# Sus scrofa Cell adhesion molecule 4 (CADM4) [F1RMV8]

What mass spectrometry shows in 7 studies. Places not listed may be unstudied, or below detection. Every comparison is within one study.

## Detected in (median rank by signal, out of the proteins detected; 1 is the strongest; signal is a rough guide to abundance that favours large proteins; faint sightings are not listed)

- cerebrospinal fluid; no. 190 of 740 (1 study)
- caudate nucleus; no. 550 of 5100 (1 study)
- cerebral cortex; no. 800 of 4600 (1 study)
- pancreas; no. 3100 of 6500 (2 studies, 2000 to 4200)
- kidney; no. 2300 of 3300 (1 study)
- longissimus dorsi muscle; no. 3000 of 5100 (1 study)
- anterior pituitary cells; no. 4000 of 6400 (1 study)
- pituitary gland; no. 4300 of 6400 (1 study)

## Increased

- 6 months vs 0 months old, large-body Lijiang pigs, in longissimus dorsi muscle of large-body Lijiang pigs: 1.6-fold (n=3)